Glycine max LOC100799149 dihydrolipoyllysine-residue succinyltransferase

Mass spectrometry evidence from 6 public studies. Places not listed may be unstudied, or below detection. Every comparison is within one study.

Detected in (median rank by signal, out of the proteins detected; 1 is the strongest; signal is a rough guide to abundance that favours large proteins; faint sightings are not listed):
- root; #470 of 5500 (1 study)
- radicle; #440 of 3100 (1 study)
- leaf; #540 of 4500 (2 studies, 440 to 630)
- alternative protein food; #830 of 4300 (1 study)
- tempeh (microbial community with Glycine max); #420 of 1100 (1 study)
- tofu; #500 of 1300 (1 study)
- miso (microbial community with Glycine max); #590 of 1200 (1 study)